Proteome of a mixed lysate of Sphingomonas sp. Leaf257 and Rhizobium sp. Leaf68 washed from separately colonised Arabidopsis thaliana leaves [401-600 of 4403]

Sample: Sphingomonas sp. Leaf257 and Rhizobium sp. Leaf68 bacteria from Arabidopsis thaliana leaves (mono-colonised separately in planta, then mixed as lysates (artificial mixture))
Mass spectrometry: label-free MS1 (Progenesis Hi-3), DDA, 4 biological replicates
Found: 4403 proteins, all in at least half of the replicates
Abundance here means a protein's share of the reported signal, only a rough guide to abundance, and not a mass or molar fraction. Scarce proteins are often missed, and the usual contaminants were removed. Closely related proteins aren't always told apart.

| Gene or accession | Protein | Organism | Share (%) |
| --- | --- | --- | --- |
| 1736231.3.peg.3449 | 2,3-butanediol dehydrogenase, R-alcohol forming, (R)- and (S)-acetoin-specific (EC 1.1.1.4) | Rhizobium sp. Leaf68 | 0.043 |
| 1736309.3.peg.1085 | UDP-glucose 6-dehydrogenase (EC 1.1.1.22) | Sphingomonas sp. Leaf257 | 0.043 |
| 1736231.3.peg.3270 | Ureidoglycine aminohydrolase | Rhizobium sp. Leaf68 | 0.043 |
| 1736309.3.peg.2009 | Pyruvate,phosphate dikinase (EC 2.7.9.1) | Sphingomonas sp. Leaf257 | 0.042 |
| 1736231.3.peg.1460 | UTP--glucose-1-phosphate uridylyltransferase (EC 2.7.7.9) | Rhizobium sp. Leaf68 | 0.042 |
| 1736309.3.peg.328 | Phosphoribosylaminoimidazole-succinocarboxamide synthase (EC 6.3.2.6) | Sphingomonas sp. Leaf257 | 0.042 |
| 1736231.3.peg.998 | Isoleucyl-tRNA synthetase (EC 6.1.1.5) | Rhizobium sp. Leaf68 | 0.042 |
| 1736309.3.peg.3069 | S-adenosylmethionine synthetase (EC 2.5.1.6) | Sphingomonas sp. Leaf257 | 0.041 |
| 1736309.3.peg.4148 | Transcriptional regulator | Sphingomonas sp. Leaf257 | 0.041 |
| 1736231.3.peg.422 | NADH-ubiquinone oxidoreductase chain G (EC 1.6.5.3) | Rhizobium sp. Leaf68 | 0.041 |
| 1736231.3.peg.4194 | Endo-beta-1,3-1,4 glucanase (licheninase) (EC 3.2.1.73) | Rhizobium sp. Leaf68 | 0.041 |
| 1736231.3.peg.1539 | Tol-Pal system beta propeller repeat protein TolB | Rhizobium sp. Leaf68 | 0.041 |
| 1736231.3.peg.3711 | Porphobilinogen deaminase (EC 2.5.1.61) | Rhizobium sp. Leaf68 | 0.041 |
| 1736309.3.peg.3246 | hypothetical protein | Sphingomonas sp. Leaf257 | 0.041 |
| 1736309.3.peg.3691 | NADH-ubiquinone oxidoreductase chain C (EC 1.6.5.3) | Sphingomonas sp. Leaf257 | 0.041 |
| 1736309.3.peg.1350 | Dye-decolorizing peroxidase (EC 1.11.1.7) | Sphingomonas sp. Leaf257 | 0.041 |
| 1736231.3.peg.2094 | SSU ribosomal protein S8p (S15Ae) | Rhizobium sp. Leaf68 | 0.041 |
| 1736309.3.peg.347 | ATP synthase epsilon chain (EC 3.6.3.14) | Sphingomonas sp. Leaf257 | 0.041 |
| 1736309.3.peg.3870 | LSU ribosomal protein L33p @ LSU ribosomal protein L33p, zinc-independent | Sphingomonas sp. Leaf257 | 0.041 |
| 1736309.3.peg.1950 | Phosphomannomutase (EC 5.4.2.8) | Sphingomonas sp. Leaf257 | 0.041 |
| 1736231.3.peg.3224 | Alpha-D-ribose 1-methylphosphonate 5-triphosphate diphosphatase (EC 3.6.1.63) | Rhizobium sp. Leaf68 | 0.041 |
| 1736231.3.peg.291 | SSU ribosomal protein S4p (S9e) @ SSU ribosomal protein S4p (S9e), zinc-independent | Rhizobium sp. Leaf68 | 0.041 |
| 1736231.3.peg.3979 | FMNH2-dependent alkanesulfonate monooxygenase (EC 1.14.14.5) | Rhizobium sp. Leaf68 | 0.041 |
| 1736309.3.peg.1992 | Aminomethyltransferase (glycine cleavage system T protein) (EC 2.1.2.10) | Sphingomonas sp. Leaf257 | 0.04 |
| 1736309.3.peg.853 | Ribose-5-phosphate isomerase B (EC 5.3.1.6) | Sphingomonas sp. Leaf257 | 0.04 |
| 1736231.3.peg.3888 | IMP cyclohydrolase (EC 3.5.4.10) / Phosphoribosylaminoimidazolecarboxamide formyltransferase (EC 2.1.2.3) | Rhizobium sp. Leaf68 | 0.04 |
| 1736231.3.peg.1845 | Aspartate aminotransferase (EC 2.6.1.1) | Rhizobium sp. Leaf68 | 0.04 |
| 1736309.3.peg.3615 | Protein translocase subunit SecA | Sphingomonas sp. Leaf257 | 0.04 |
| 1736231.3.peg.428 | NADH-ubiquinone oxidoreductase chain C (EC 1.6.5.3) | Rhizobium sp. Leaf68 | 0.04 |
| 1736309.3.peg.3631 | hypothetical protein | Sphingomonas sp. Leaf257 | 0.04 |
| 1736309.3.peg.3868 | AAA family ATPase Cdc48 | Sphingomonas sp. Leaf257 | 0.04 |
| 1736231.3.peg.1468 | 5'-nucleotidase (EC 3.1.3.5) | Rhizobium sp. Leaf68 | 0.04 |
| 1736309.3.peg.780 | competence lipoprotein ComL, putative | Sphingomonas sp. Leaf257 | 0.04 |
| 1736309.3.peg.1846 | DNA-directed RNA polymerase specialized sigma subunit, sigma24-like | Sphingomonas sp. Leaf257 | 0.04 |
| 1736309.3.peg.1822 | 2-isopropylmalate synthase (EC 2.3.3.13) | Sphingomonas sp. Leaf257 | 0.04 |
| 1736309.3.peg.454 | hypothetical protein | Sphingomonas sp. Leaf257 | 0.04 |
| 1736231.3.peg.1796 | Coproporphyrinogen III oxidase, aerobic (EC 1.3.3.3) | Rhizobium sp. Leaf68 | 0.04 |
| 1736309.3.peg.4123 | Succinyl-CoA:3-ketoacid-coenzyme A transferase subunit B (EC 2.8.3.5) | Sphingomonas sp. Leaf257 | 0.039 |
| 1736309.3.peg.1277 | Mannose-1-phosphate guanylyltransferase (EC 2.7.7.13) / Mannose-6-phosphate isomerase (EC 5.3.1.8) | Sphingomonas sp. Leaf257 | 0.039 |
| 1736231.3.peg.3702 | Succinate dehydrogenase flavoprotein subunit (EC 1.3.5.1) | Rhizobium sp. Leaf68 | 0.039 |
| 1736231.3.peg.2018 | ABC transporter, substrate-binding protein (cluster 10, nitrate/sulfonate/bicarbonate) | Rhizobium sp. Leaf68 | 0.039 |
| 1736231.3.peg.3778 | Aldose 1-epimerase (EC 5.1.3.3) | Rhizobium sp. Leaf68 | 0.039 |
| 1736231.3.peg.1550 | Phosphoserine aminotransferase (EC 2.6.1.52) | Rhizobium sp. Leaf68 | 0.039 |
| 1736231.3.peg.366 | Biotin carboxyl carrier protein of acetyl-CoA carboxylase | Rhizobium sp. Leaf68 | 0.039 |
| 1736231.3.peg.719 | Transcriptional regulator | Rhizobium sp. Leaf68 | 0.039 |
| 1736309.3.peg.3503 | Rod shape-determining protein MreB | Sphingomonas sp. Leaf257 | 0.039 |
| 1736309.3.peg.3126 | HflC protein | Sphingomonas sp. Leaf257 | 0.039 |
| 1736309.3.peg.3533 | hypothetical protein | Sphingomonas sp. Leaf257 | 0.039 |
| 1736231.3.peg.1565 | Tripartite tricarboxylate transporter TctC family | Rhizobium sp. Leaf68 | 0.039 |
| 1736309.3.peg.436 | LSU ribosomal protein L24p (L26e) | Sphingomonas sp. Leaf257 | 0.039 |
| 1736231.3.peg.682 | Zinc-type alcohol dehydrogenase-like protein | Rhizobium sp. Leaf68 | 0.039 |
| 1736309.3.peg.3761 | Glutathione S-transferase (EC 2.5.1.18) | Sphingomonas sp. Leaf257 | 0.039 |
| 1736309.3.peg.1094 | Dipeptidyl aminopeptidases/acylaminoacyl-peptidases | Sphingomonas sp. Leaf257 | 0.038 |
| 1736231.3.peg.367 | Biotin carboxylase of acetyl-CoA carboxylase (EC 6.3.4.14) | Rhizobium sp. Leaf68 | 0.038 |
| 1736309.3.peg.1426 | Fumarate hydratase class II (EC 4.2.1.2) | Sphingomonas sp. Leaf257 | 0.038 |
| 1736309.3.peg.3658 | hypothetical protein | Sphingomonas sp. Leaf257 | 0.038 |
| 1736309.3.peg.438 | SSU ribosomal protein S17p (S11e) | Sphingomonas sp. Leaf257 | 0.038 |
| 1736309.3.peg.1754 | hypothetical protein | Sphingomonas sp. Leaf257 | 0.038 |
| 1736309.3.peg.1424 | hypothetical protein | Sphingomonas sp. Leaf257 | 0.038 |
| 1736309.3.peg.885 | hypothetical protein | Sphingomonas sp. Leaf257 | 0.038 |
| 1736309.3.peg.2362 | Nucleoside diphosphate kinase (EC 2.7.4.6) | Sphingomonas sp. Leaf257 | 0.038 |
| 1736231.3.peg.2096 | LSU ribosomal protein L18p (L5e) | Rhizobium sp. Leaf68 | 0.038 |
| 1736231.3.peg.245 | Nucleoside ABC transporter, substrate-binding protein | Rhizobium sp. Leaf68 | 0.038 |
| 1736231.3.peg.3147 | ABC transporter, substrate-binding protein (cluster 11, riboflavin/purine nucleoside/unknown) | Rhizobium sp. Leaf68 | 0.038 |
| 1736231.3.peg.4096 | 3-hydroxybutyryl-CoA dehydrogenase (EC 1.1.1.157) | Rhizobium sp. Leaf68 | 0.038 |
| 1736309.3.peg.3890 | Oxidoreductase | Sphingomonas sp. Leaf257 | 0.038 |
| 1736309.3.peg.880 | hypothetical protein | Sphingomonas sp. Leaf257 | 0.038 |
| 1736309.3.peg.3529 | hypothetical protein | Sphingomonas sp. Leaf257 | 0.038 |
| 1736231.3.peg.3695 | 2-oxoglutarate dehydrogenase E1 component (EC 1.2.4.2) | Rhizobium sp. Leaf68 | 0.037 |
| 1736231.3.peg.1893 | hypothetical protein | Rhizobium sp. Leaf68 | 0.037 |
| 1736231.3.peg.1833 | FIG018229: hypothetical protein | Rhizobium sp. Leaf68 | 0.037 |
| 1736231.3.peg.1089 | Translation initiation factor 1 | Rhizobium sp. Leaf68 | 0.037 |
| 1736309.3.peg.4115 | Biotin carboxylase of acetyl-CoA carboxylase (EC 6.3.4.14) | Sphingomonas sp. Leaf257 | 0.037 |
| 1736231.3.peg.3765 | SSU ribosomal protein S16p | Rhizobium sp. Leaf68 | 0.037 |
| 1736231.3.peg.2095 | LSU ribosomal protein L6p (L9e) | Rhizobium sp. Leaf68 | 0.037 |
| 1736309.3.peg.2634 | hypothetical protein | Sphingomonas sp. Leaf257 | 0.037 |
| 1736231.3.peg.3723 | Argininosuccinate synthase (EC 6.3.4.5) | Rhizobium sp. Leaf68 | 0.037 |
| 1736231.3.peg.831 | Sulfate and thiosulfate import ATP-binding protein CysA (EC 3.6.3.25) | Rhizobium sp. Leaf68 | 0.037 |
| 1736309.3.peg.896 | Outer membrane porin, OmpA family | Sphingomonas sp. Leaf257 | 0.037 |
| 1736231.3.peg.1853 | NADH:flavin oxidoreductases, Old Yellow Enzyme family | Rhizobium sp. Leaf68 | 0.037 |
| 1736231.3.peg.1450 | Low-specificity L-threonine aldolase (EC 4.1.2.48) | Rhizobium sp. Leaf68 | 0.037 |
| 1736309.3.peg.3172 | TonB-dependent receptor | Sphingomonas sp. Leaf257 | 0.037 |
| 1736309.3.peg.3169 | Putative phosphatase | Sphingomonas sp. Leaf257 | 0.036 |
| 1736309.3.peg.445 | LSU ribosomal protein L23p (L23Ae) | Sphingomonas sp. Leaf257 | 0.036 |
| 1736231.3.peg.2798 | Guanine deaminase (EC 3.5.4.3) | Rhizobium sp. Leaf68 | 0.036 |
| 1736231.3.peg.3798 | Aldehyde dehydrogenase B (EC 1.2.1.22) | Rhizobium sp. Leaf68 | 0.036 |
| 1736309.3.peg.2795 | hypothetical protein | Sphingomonas sp. Leaf257 | 0.036 |
| 1736231.3.peg.1819 | LSU ribosomal protein L25p | Rhizobium sp. Leaf68 | 0.036 |
| 1736309.3.peg.1994 | hypothetical protein | Sphingomonas sp. Leaf257 | 0.036 |
| 1736231.3.peg.3781 | Outer membrane porin, OmpA family | Rhizobium sp. Leaf68 | 0.036 |
| 1736231.3.peg.1936 | Energy-dependent translational throttle protein EttA | Rhizobium sp. Leaf68 | 0.036 |
| 1736231.3.peg.1214 | Translation elongation factor Tu | Rhizobium sp. Leaf68 | 0.036 |
| 1736231.3.peg.339 | NAD(P)H dehydrogenase (quinone), Type IV (EC 1.6.5.2) | Rhizobium sp. Leaf68 | 0.036 |
| 1736309.3.peg.793 | ATP-dependent RNA helicase Atu1833 | Sphingomonas sp. Leaf257 | 0.036 |
| 1736309.3.peg.443 | SSU ribosomal protein S19p (S15e) | Sphingomonas sp. Leaf257 | 0.036 |
| 1736309.3.peg.2748 | Ferredoxin--NADP(+) reductase (EC 1.18.1.2) @ Flavodoxin--NADP(+) reductase (EC 1.19.1.1) | Sphingomonas sp. Leaf257 | 0.036 |
| 1736309.3.peg.3975 | Ribose-phosphate pyrophosphokinase (EC 2.7.6.1) | Sphingomonas sp. Leaf257 | 0.036 |
| 1736309.3.peg.1718 | Hydrolase SMc00528, alpha/beta fold family | Sphingomonas sp. Leaf257 | 0.035 |
| 1736231.3.peg.4624 | Fructokinase (EC 2.7.1.4) | Rhizobium sp. Leaf68 | 0.035 |
| 1736231.3.peg.2106 | LSU ribosomal protein L17p | Rhizobium sp. Leaf68 | 0.035 |
| 1736309.3.peg.2063 | Encapsulating protein for a DyP-type peroxidase or ferritin-like protein oligomers | Sphingomonas sp. Leaf257 | 0.035 |
| 1736231.3.peg.783 | Cytochrome c-556 | Rhizobium sp. Leaf68 | 0.035 |
| 1736231.3.peg.1209 | LSU ribosomal protein L1p (L10Ae) | Rhizobium sp. Leaf68 | 0.035 |
| 1736309.3.peg.1399 | Ribonuclease PH (EC 2.7.7.56) | Sphingomonas sp. Leaf257 | 0.035 |
| 1736231.3.peg.1900 | S-(hydroxymethyl)glutathione dehydrogenase (EC 1.1.1.284) | Rhizobium sp. Leaf68 | 0.035 |
| 1736309.3.peg.746 | ATP synthase F0 sector subunit c (EC 3.6.3.14) | Sphingomonas sp. Leaf257 | 0.035 |
| 1736309.3.peg.3688 | NADH-ubiquinone oxidoreductase chain F (EC 1.6.5.3) | Sphingomonas sp. Leaf257 | 0.035 |
| 1736309.3.peg.3455 | Malonyl CoA-acyl carrier protein transacylase (EC 2.3.1.39) | Sphingomonas sp. Leaf257 | 0.035 |
| 1736309.3.peg.3656 | hypothetical protein | Sphingomonas sp. Leaf257 | 0.035 |
| 1736231.3.peg.4093 | Electron transfer flavoprotein, beta subunit | Rhizobium sp. Leaf68 | 0.035 |
| 1736309.3.peg.1832 | S-(hydroxymethyl)glutathione dehydrogenase (EC 1.1.1.284) | Sphingomonas sp. Leaf257 | 0.034 |
| 1736309.3.peg.1507 | Glucoamylase (EC 3.2.1.3) | Sphingomonas sp. Leaf257 | 0.034 |
| 1736231.3.peg.3228 | Phosphonate ABC transporter substrate-binding protein PhnD (TC 3.A.1.9.1) | Rhizobium sp. Leaf68 | 0.034 |
| 1736231.3.peg.3690 | Dihydrolipoamide dehydrogenase of 2-oxoglutarate dehydrogenase (EC 1.8.1.4) | Rhizobium sp. Leaf68 | 0.034 |
| 1736309.3.peg.3231 | Repair of Iron Centers di-iron protein | Sphingomonas sp. Leaf257 | 0.034 |
| 1736309.3.peg.2422 | hypothetical protein | Sphingomonas sp. Leaf257 | 0.034 |
| 1736309.3.peg.2320 | Energy-dependent translational throttle protein EttA | Sphingomonas sp. Leaf257 | 0.034 |
| 1736231.3.peg.2157 | NAD-dependent malic enzyme (EC 1.1.1.38) | Rhizobium sp. Leaf68 | 0.034 |
| 1736231.3.peg.333 | Protein-L-isoaspartate O-methyltransferase (EC 2.1.1.77) | Rhizobium sp. Leaf68 | 0.034 |
| 1736309.3.peg.781 | Mannose-6-phosphate isomerase (EC 5.3.1.8) | Sphingomonas sp. Leaf257 | 0.034 |
| 1736309.3.peg.3444 | 6-phosphogluconolactonase (EC 3.1.1.31), eukaryotic type | Sphingomonas sp. Leaf257 | 0.034 |
| 1736309.3.peg.2689 | hypothetical protein | Sphingomonas sp. Leaf257 | 0.034 |
| 1736309.3.peg.4191 | hypothetical protein | Sphingomonas sp. Leaf257 | 0.034 |
| 1736309.3.peg.339 | SSU ribosomal protein S11p (S14e) | Sphingomonas sp. Leaf257 | 0.034 |
| 1736231.3.peg.160 | Glycine cleavage system H protein | Rhizobium sp. Leaf68 | 0.034 |
| 1736231.3.peg.3833 | Bacterioferritin (EC 1.16.3.1) | Rhizobium sp. Leaf68 | 0.034 |
| 1736309.3.peg.4108 | Quinone oxidoreductase (EC 1.6.5.5) | Sphingomonas sp. Leaf257 | 0.033 |
| 1736309.3.peg.2330 | Metallopeptidase | Sphingomonas sp. Leaf257 | 0.033 |
| 1736309.3.peg.2503 | RND efflux system, membrane fusion protein | Sphingomonas sp. Leaf257 | 0.033 |
| 1736231.3.peg.2560 | Oxidoreductase, short-chain dehydrogenase/reductase family | Rhizobium sp. Leaf68 | 0.033 |
| 1736309.3.peg.3893 | Peptide-methionine (R)-S-oxide reductase MsrB (EC 1.8.4.12) | Sphingomonas sp. Leaf257 | 0.033 |
| 1736309.3.peg.39 | Inner membrane protein translocase and chaperone YidC, long form | Sphingomonas sp. Leaf257 | 0.033 |
| 1736231.3.peg.4374 | Aerobic cobaltochelatase CobS subunit (EC 6.6.1.2) | Rhizobium sp. Leaf68 | 0.033 |
| 1736309.3.peg.2521 | Phosphoribosylformylglycinamidine synthase, synthetase subunit (EC 6.3.5.3) | Sphingomonas sp. Leaf257 | 0.033 |
| 1736231.3.peg.3467 | DNA polymerase III beta subunit (EC 2.7.7.7) | Rhizobium sp. Leaf68 | 0.033 |
| 1736309.3.peg.3956 | Methenyltetrahydrofolate cyclohydrolase (EC 3.5.4.9) / Methylenetetrahydrofolate dehydrogenase (NADP+) (EC 1.5.1.5) | Sphingomonas sp. Leaf257 | 0.033 |
| 1736231.3.peg.3818 | LSU ribosomal protein L27p | Rhizobium sp. Leaf68 | 0.032 |
| 1736309.3.peg.4187 | Branched-chain amino acid aminotransferase (EC 2.6.1.42) | Sphingomonas sp. Leaf257 | 0.032 |
| 1736309.3.peg.974 | hypothetical protein | Sphingomonas sp. Leaf257 | 0.032 |
| 1736231.3.peg.2084 | SSU ribosomal protein S19p (S15e) | Rhizobium sp. Leaf68 | 0.032 |
| 1736309.3.peg.863 | Aerobic cobaltochelatase CobS subunit (EC 6.6.1.2) | Sphingomonas sp. Leaf257 | 0.032 |
| 1736231.3.peg.67 | Fumarylpyruvate hydrolase (EC 3.7.1.5) | Rhizobium sp. Leaf68 | 0.032 |
| 1736309.3.peg.2367 | Phosphoribosylformylglycinamidine cyclo-ligase (EC 6.3.3.1) | Sphingomonas sp. Leaf257 | 0.032 |
| 1736309.3.peg.1990 | Glycine dehydrogenase [decarboxylating] (glycine cleavage system P1 protein) (EC 1.4.4.2) | Sphingomonas sp. Leaf257 | 0.032 |
| 1736309.3.peg.870 | Oxidoreductase, aldo/keto reductase family | Sphingomonas sp. Leaf257 | 0.032 |
| 1736309.3.peg.3800 | Tol-Pal system beta propeller repeat protein TolB | Sphingomonas sp. Leaf257 | 0.032 |
| 1736309.3.peg.3350 | Acetyl-coenzyme A carboxyl transferase alpha chain (EC 6.4.1.2) | Sphingomonas sp. Leaf257 | 0.031 |
| 1736309.3.peg.828 | Peptide-methionine (S)-S-oxide reductase MsrA (EC 1.8.4.11) | Sphingomonas sp. Leaf257 | 0.031 |
| 1736309.3.peg.2446 | Limit dextrin alpha-1,6-maltotetraose-hydrolase (EC 3.2.1.196) | Sphingomonas sp. Leaf257 | 0.031 |
| 1736309.3.peg.3457 | SSU ribosomal protein S18p @ SSU ribosomal protein S18p, zinc-independent | Sphingomonas sp. Leaf257 | 0.031 |
| 1736309.3.peg.2430 | hypothetical protein | Sphingomonas sp. Leaf257 | 0.031 |
| 1736231.3.peg.1199 | SSU ribosomal protein S12p (S23e) | Rhizobium sp. Leaf68 | 0.031 |
| 1736309.3.peg.3325 | Outer membrane beta-barrel assembly protein BamB | Sphingomonas sp. Leaf257 | 0.031 |
| 1736309.3.peg.2024 | hypothetical protein | Sphingomonas sp. Leaf257 | 0.031 |
| 1736231.3.peg.592 | Phosphatidylserine decarboxylase (EC 4.1.1.65) | Rhizobium sp. Leaf68 | 0.031 |
| 1736309.3.peg.1975 | Potassium efflux system KefA protein / Small-conductance mechanosensitive channel | Sphingomonas sp. Leaf257 | 0.031 |
| 1736231.3.peg.1894 | Protein of unknown function DUF541 | Rhizobium sp. Leaf68 | 0.031 |
| 1736231.3.peg.420 | NADH-ubiquinone oxidoreductase chain I (EC 1.6.5.3) | Rhizobium sp. Leaf68 | 0.031 |
| 1736309.3.peg.1648 | 3-ketoacyl-CoA thiolase 2 [fadN-fadA-fadE operon] (EC 2.3.1.16) | Sphingomonas sp. Leaf257 | 0.031 |
| 1736231.3.peg.3810 | 3-isopropylmalate dehydrogenase (EC 1.1.1.85) | Rhizobium sp. Leaf68 | 0.031 |
| 1736309.3.peg.2212 | Glucose-1-phosphate thymidylyltransferase (EC 2.7.7.24) | Sphingomonas sp. Leaf257 | 0.03 |
| 1736231.3.peg.3302 | Pyridoxal kinase (EC 2.7.1.35) | Rhizobium sp. Leaf68 | 0.03 |
| 1736309.3.peg.3823 | Orotate phosphoribosyltransferase (EC 2.4.2.10) | Sphingomonas sp. Leaf257 | 0.03 |
| 1736231.3.peg.2097 | SSU ribosomal protein S5p (S2e) | Rhizobium sp. Leaf68 | 0.03 |
| 1736231.3.peg.1056 | Glucose-6-phosphate 1-dehydrogenase (EC 1.1.1.49) | Rhizobium sp. Leaf68 | 0.03 |
| 1736231.3.peg.1266 | Non-heme chloroperoxidase (EC 1.11.1.10) | Rhizobium sp. Leaf68 | 0.03 |
| 1736309.3.peg.112 | Glucose-methanol-choline (GMC) oxidoreductase:NAD binding site | Sphingomonas sp. Leaf257 | 0.03 |
| 1736231.3.peg.4367 | Acetyl-coenzyme A carboxyl transferase alpha chain (EC 6.4.1.2) | Rhizobium sp. Leaf68 | 0.03 |
| 1736231.3.peg.2103 | SSU ribosomal protein S11p (S14e) | Rhizobium sp. Leaf68 | 0.03 |
| 1736231.3.peg.1346 | SSU ribosomal protein S21p | Rhizobium sp. Leaf68 | 0.03 |
| 1736231.3.peg.1308 | Metal chaperone, involved in Zn homeostasis | Rhizobium sp. Leaf68 | 0.03 |
| 1736309.3.peg.2954 | Uncharacterized protein SPO3846 | Sphingomonas sp. Leaf257 | 0.03 |
| 1736309.3.peg.2410 | Acetyl-coenzyme A carboxyl transferase beta chain (EC 6.4.1.2) | Sphingomonas sp. Leaf257 | 0.03 |
| 1736309.3.peg.542 | tRNA-modifying protein YgfZ | Sphingomonas sp. Leaf257 | 0.03 |
| 1736231.3.peg.216 | hypothetical protein | Rhizobium sp. Leaf68 | 0.03 |
| 1736231.3.peg.3850 | 2-polyprenyl-3-methyl-6-methoxy-1,4-benzoquinol hydroxylase | Rhizobium sp. Leaf68 | 0.03 |
| 1736231.3.peg.1930 | Protein tyrosine phosphatase | Rhizobium sp. Leaf68 | 0.03 |
| 1736231.3.peg.3174 | M20 Dipeptidases | Rhizobium sp. Leaf68 | 0.029 |
| 1736309.3.peg.2060 | Excinuclease ABC subunit B | Sphingomonas sp. Leaf257 | 0.029 |
| 1736231.3.peg.1769 | ATP-dependent Clp protease proteolytic subunit ClpP2 (EC 3.4.21.92) | Rhizobium sp. Leaf68 | 0.029 |
| 1736231.3.peg.2081 | LSU ribosomal protein L4p (L1e) | Rhizobium sp. Leaf68 | 0.029 |
| 1736309.3.peg.3969 | 2-polyprenyl-3-methyl-6-methoxy-1,4-benzoquinol hydroxylase | Sphingomonas sp. Leaf257 | 0.029 |
| 1736309.3.peg.1651 | Efflux transport system, outer membrane factor (OMF) lipoprotein | Sphingomonas sp. Leaf257 | 0.029 |
| 1736309.3.peg.3882 | Catalase-peroxidase KatG (EC 1.11.1.21) | Sphingomonas sp. Leaf257 | 0.029 |
| 1736309.3.peg.3196 | ATP-dependent hsl protease ATP-binding subunit HslU | Sphingomonas sp. Leaf257 | 0.029 |
| 1736309.3.peg.3085 | Probable NADH dehydrogenase/NAD(P)H nitroreductase | Sphingomonas sp. Leaf257 | 0.029 |
| 1736231.3.peg.563 | Tas protein, an NADP(H)-dependent aldo-keto reductase | Rhizobium sp. Leaf68 | 0.029 |
| 1736231.3.peg.2090 | LSU ribosomal protein L14p (L23e) | Rhizobium sp. Leaf68 | 0.028 |
| 1736309.3.peg.3051 | Glucose-1-phosphate adenylyltransferase (EC 2.7.7.27) | Sphingomonas sp. Leaf257 | 0.028 |
| 1736231.3.peg.444 | hypothetical protein | Rhizobium sp. Leaf68 | 0.028 |
| 1736231.3.peg.2182 | Ribosome recycling factor | Rhizobium sp. Leaf68 | 0.028 |
| 1736309.3.peg.3129 | Succinyl-CoA synthetase, alpha subunit-related enzymes | Sphingomonas sp. Leaf257 | 0.028 |
| 1736309.3.peg.3262 | hypothetical protein | Sphingomonas sp. Leaf257 | 0.028 |
| 1736309.3.peg.2448 | 4-alpha-glucanotransferase (amylomaltase) (EC 2.4.1.25) | Sphingomonas sp. Leaf257 | 0.028 |
| 1736309.3.peg.829 | UDP-glucose 4-epimerase (EC 5.1.3.2) | Sphingomonas sp. Leaf257 | 0.028 |
| 1736309.3.peg.3845 | hypothetical protein | Sphingomonas sp. Leaf257 | 0.028 |
| 1736231.3.peg.3102 | Phosphoglycerate mutase (EC 5.4.2.11) | Rhizobium sp. Leaf68 | 0.028 |
| 1736309.3.peg.2386 | RNA-binding protein Hfq | Sphingomonas sp. Leaf257 | 0.028 |
| 1736309.3.peg.2445 | hypothetical protein | Sphingomonas sp. Leaf257 | 0.028 |
| 1736231.3.peg.1511 | Phosphoglycerate kinase (EC 2.7.2.3) | Rhizobium sp. Leaf68 | 0.028 |